Dgke – Diacylglycerol kinase epsilon in Mus musculus

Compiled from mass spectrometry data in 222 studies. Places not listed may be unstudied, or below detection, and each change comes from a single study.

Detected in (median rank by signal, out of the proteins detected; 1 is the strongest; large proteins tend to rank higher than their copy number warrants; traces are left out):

* rod photoreceptors  rank 480 of 1100 (1 study)
* neural retina  rank 1200 of 6200 (2 studies, 1100 to 1200)
* dentate gyrus  rank 1100 of 4700 (1 study)
* cortical GFP-negative cells  rank 1100 of 4700 (1 study)
* retina  rank 1200 of 3800 (14 studies, middle half 1100 to 1400)
* cerebellum  rank 1700 of 6000 (6 studies, 1300 to 3000)
* thalamus  rank 2200 of 8800 (1 study)
* primary neurons  rank 2400 of 9200 (1 study)
* hippocampal neurons  rank 2200 of 7300 (2 studies, 2200 to 2300)
* hippocampal CA pyramidal cell layer  rank 1600 of 3800 (1 study)
* Hepa 1-6 cells  rank 2100 of 6100 (2 studies, 1700 to 2500)
* cortical astrocytes  rank 2200 of 6500 (1 study)
* NSC-34 cells  rank 2200 of 6300 (1 study)
* cortical neurons  rank 2100 of 5500 (6 studies, 1700 to 3400)
* cardiomyocytes  rank 2200 of 5800 (2 studies, 1800 to 2500)
* N9 microglia  rank 2300 of 6300 (1 study)
* spinal cord  rank 2100 of 5300 (2 studies, 1600 to 2700)
* forebrain excitatory neurons  rank 2000 of 4700 (1 study)
* cortical neurons (Mus musculus with West Nile virus)  rank 2100 of 4800 (1 study)
* hypothalamus  rank 2400 of 6700 (4 studies, 2400 to 3800)
* cerebral microvessels  rank 1400 of 2300 (1 study)
* cortex  rank 2000 of 4200 (1 study)
* frontal cortex  rank 2200 of 5400 (2 studies, 1600 to 2900)
* dorsal root ganglion  rank 2700 of 7900 (3 studies, 2600 to 2900)
* Th17 cells  rank 2400 of 6000 (1 study)
* cerebral cortex  rank 2200 of 5000 (13 studies, middle half 2000 to 3500)
* dentate gyrus granule cell layer  rank 1900 of 3700 (1 study)
* hippocampus  rank 2100 of 4400 (34 studies, middle half 1900 to 2400)
* prefrontal cortex  rank 2400 of 5600 (4 studies, 1300 to 2800)
* cultured hippocampal neurons  rank 2100 of 4400 (1 study)
* striatum  rank 2400 of 5700 (7 studies, 1700 to 3200)
* brain  rank 2500 of 5800 (35 studies, middle half 2000 to 2700)
* nucleus accumbens  rank 2500 of 5400 (1 study)
* brain endothelial cells  rank 2500 of 5500 (3 studies, 1900 to 2600)
* mixed forebrain culture  rank 2000 of 3300 (1 study)
* corpus callosum  rank 2500 of 5100 (2 studies, 2200 to 2800)
* round spermatids  rank 2800 of 6100 (2 studies, 2600 to 2900)
* pancreatic islets  rank 3000 of 7200 (4 studies, 2300 to 3000)
* Y1 cells  rank 2100 of 3400 (1 study)
* ventral tegmental area  rank 2100 of 3200 (1 study)
* astrocytes  rank 3000 of 6400 (2 studies, 2600 to 3300)
* midbrain  rank 2700 of 5100 (1 study)
* inhibitory forebrain neurons  rank 2400 of 3800 (1 study)
* thymus  rank 3600 of 7900 (2 studies, 2800 to 4400)
* ML-1 cells  rank 3500 of 7000 (1 study)
* heart left ventricle  rank 3000 of 5100 (2 studies, 2600 to 3400)
* full-grown oocytes  rank 2800 of 4200 (1 study)
* cortico-hippocampal neurons  rank 2600 of 3800 (1 study)
* stomach  rank 3800 of 7700 (1 study)
* B16 cells  rank 3300 of 5600 (1 study)
* subcutaneous adipose tissue  rank 4100 of 8700 (1 study)
* Neuro-2a cells  rank 3700 of 7200 (2 studies, 3000 to 4400)
* liver endothelial cells  rank 2800 of 4100 (1 study)
* brown adipose tissue  rank 3700 of 7000 (2 studies, 2900 to 4500)
* bEnd.3 cells  rank 3400 of 5600 (1 study)
* testis  rank 4200 of 8400 (5 studies, 2200 to 5100)
* T cells  rank 3600 of 6100 (1 study)
* CGR8 cells  rank 3700 of 6000 (1 study)
* visceral adipose tissue  rank 4500 of 8700 (1 study)
* right ventricle  rank 3400 of 4900 (1 study)
* B16-F10 cells  rank 4100 of 7400 (1 study)
* left ventricle  rank 3300 of 4800 (1 study)
* mini-oocytes  rank 3800 of 6000 (1 study)
* gonadal white adipocytes  rank 4300 of 7600 (1 study)
* lung  rank 4700 of 9100 (3 studies, 4000 to 5200)
* muscle stem cells  rank 4100 of 6900 (1 study)
* bone marrow-derived macrophages  rank 4400 of 8000 (2 studies, 4200 to 4700)
* MH22a cells  rank 4000 of 6300 (1 study)
* heart  rank 4000 of 6300 (2 studies, 3500 to 4400)
* lung fibroblasts  rank 4400 of 7100 (1 study)
* spermatogonia  rank 4500 of 7300 (1 study)
* CD8+ T cells  rank 4700 of 7700 (3 studies, 3600 to 4900)
* C2C12 cells  rank 4600 of 7200 (1 study)
* embryonic fibroblasts  rank 4800 of 7700 (4 studies, 3900 to 5900)
* pancreatic cancer cells  rank 4700 of 7100 (1 study)
* colon  rank 4500 of 6600 (2 studies, 2100 to 7000)
* hippocampal graft (Homo sapiens with Mus musculus)  rank 5000 of 7600 (1 study)
* thoracic aorta  rank 5100 of 7900 (1 study)
* IMG microglial cells  rank 5300 of 8100 (1 study)
* MIN6 cells  rank 5400 of 8300 (1 study)
* spleen  rank 5500 of 8300 (1 study)
* hepatoma cells  rank 5700 of 8600 (1 study)

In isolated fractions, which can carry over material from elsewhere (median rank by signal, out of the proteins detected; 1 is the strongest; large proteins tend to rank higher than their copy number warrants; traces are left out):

* retina photoreceptor segments, photoreceptor segments  rank 620 of 3000 (1 study)
* retina outer nuclear layer, outer nuclear layer  rank 640 of 3200 (1 study)
* retina, membranes  rank 630 of 2600 (2 studies, 320 to 940)
* brain, membranes  rank 950 of 4300 (2 studies, 810 to 1100)
* cerebral cortex, synaptosomes  rank 1500 of 8100 (1 study)
* hippocampus, synaptosomes  rank 1600 of 8100 (1 study)
* cortical neuron soma, soma  rank 1500 of 5800 (1 study)
* striatum, synaptosomes  rank 1800 of 7800 (1 study)
* cerebral cortex, cytosol  rank 2100 of 8200 (1 study)
* cerebral cortex, synaptoneurosomes  rank 2200 of 8600 (1 study)

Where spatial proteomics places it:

* endoplasmic reticulum and golgi apparatus  E14TG2a cells
* endoplasmic reticulum  cortical neurons

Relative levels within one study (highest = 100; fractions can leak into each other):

* brain 100, kidney 13, liver 12
* brain 100, liver 20, kidney 19
* dorsal root ganglion 100, dorsal spinal cord 95, sciatic nerve 72, paw skin 27
* rod photoreceptors 100, retina 44

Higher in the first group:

* Compound 27 Elovl1 inhibitor (7 days) vs vehicle, in membrane fraction of bone marrow cells from INR leukemic mice co-cultured with bone marrow endothelial cells: 1.7x (n=3)
* CD3/CD28 activation for 24 h vs non-stimulated, empty vector, in primary CD4+ T cells from mice transduced with an empty vector: 1.6x (n=4)
* CD3/CD28 activation for 48 h vs non-stimulated, empty vector, in primary CD4+ T cells from mice transduced with an empty vector: 2.6x (n=4)
* CYLD-deficient vs wild-type, day 3 of reprogramming, in mouse embryonic fibroblasts and early iPSC colonies during reprogramming with Yamanaka factors: 1.6x (n=3)
* CYLD-deficient vs wild-type, day 4 of reprogramming, in mouse embryonic fibroblasts and early iPSC colonies during reprogramming with Yamanaka factors: 2.4x (n=3)
* 24 h of epiblast-like cell induction vs untreated, in mouse embryonic stem cells (E14TG2a) differentiated towards epiblast-like cells: 1.7x (n=4)
* Lsd1 knockout vs wild type, in mouse CCE embryonic stem cells: 1.3x (n=4)
* muscle-specific Taz knockout vs wild type, both on high-fat diet with fish oil, in gastrocnemius muscle of adult male mice: 1.6x (n=4)
* E15.5 vs E14, in neocortex lysate of CD-1 mice: 2.4x (n=3)
* postnatal day 5 vs day 2, in oocytes isolated from mouse ovaries: 3.1x (n=6)
* zygotene vs leptotene spermatocytes, in sorted male germ cells from mouse testis: 4.5x (n=3)
* early pachytene vs zygotene spermatocytes, in sorted male germ cells from mouse testis: 2x (n=3)
* 4 weeks vs 1 week of age, in spleen of C57BL/6J mice: quantified only in 4 weeks (n=10)

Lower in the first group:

* LPS and IL-4 (24 h) vs naive, in CD19+ B cells sorted from lymph nodes of adult C57BL/6 mice: 2.7x (n=3)
* anti-CD40 (40 h) vs naive, in B cells purified from lymph nodes of adult C57BL/6 mice: 1.8x (n=3)
* APP transgenic vs wild type, both vehicle-treated, in cortical membrane fraction of female B6C3F1/J mice, reconstituted in peptidiscs: 1.7x (n=3)
* Usp30 knockout vs wild type, both restimulated with anti-CD3 for 4.5 h plus cycloheximide, in in vitro activated cytotoxic T lymphocytes from mouse, maintained in IL-2: 2.2x (n=4)
* catalytic-mutant LSD1 (A540E/K662A) rescue vs Lsd1 knockout, in mouse CCE embryonic stem cells: 1.5x (n=4)
* 96 h vs 0 h, in mouse embryonic stem cell-derived gastruloids: quantified only in 0 h (n=3)
* 120 h vs 0 h, in mouse embryonic stem cell-derived gastruloids: quantified only in 0 h (n=3)
* Neisseria OMVs (50 µg/mL, 24 h) vs PBS, in mouse macrophages in culture: 1.5x (n=3)
* 4F mini-oocytes (day 21) vs in vivo fully grown oocytes, in oocyte-like cells (mini-oocytes) induced in culture from mouse embryonic stem cells vs fully grown oocytes collected from ovaries of mice: 1.6x (n=3)
* Rho P23H/WT retinitis pigmentosa model vs wild type, in retinas of adult C57BL/6J mice: 1.7x (n=8)
* rd10 retinal degeneration vs wild type, both dark-reared, in retina of dark-reared C57BL/6J mice at about postnatal day 37: 1.8x (n=4)
* round spermatids vs late diplotene spermatocytes, in sorted male germ cells from mouse testis: 1.6x (n=3)

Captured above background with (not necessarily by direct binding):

* astrocyte TurboID endfoot pull-down vs tdTomato control pull-down, both PBS-injected, in streptavidin pull-downs of biotinylated proteins from isolated cortical blood vessels of adult mice with astrocyte-specific AAV expression: quantified only in TurboID PBS (n=3)
* astrocyte TurboID endfoot pull-down vs tdTomato control pull-down, both LPS-injected, in streptavidin pull-downs of biotinylated proteins from isolated cortical blood vessels of adult mice with astrocyte-specific AAV expression: quantified only in TurboID LPS (n=3)
* Pdzd8-3xHA knock-in pull-down vs wild-type (untagged) pull-down, in anti-HA pull-downs from neocortex of postnatal day 10 mice: 5.9x (n=3)

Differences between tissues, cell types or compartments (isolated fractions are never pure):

* GFP-positive interneurons vs GFP-negative cells, both sham, in Mus musculus: 3.7x higher (n=6)
* kidney vs brain, in Mus musculus: 7.9x lower (n=2)
* kidney vs brain, in Mus musculus: 5.3x lower (n=2)
* liver vs brain, in Mus musculus: 8.5x lower (n=2)
* liver vs brain, in Mus musculus: 5x lower (n=2)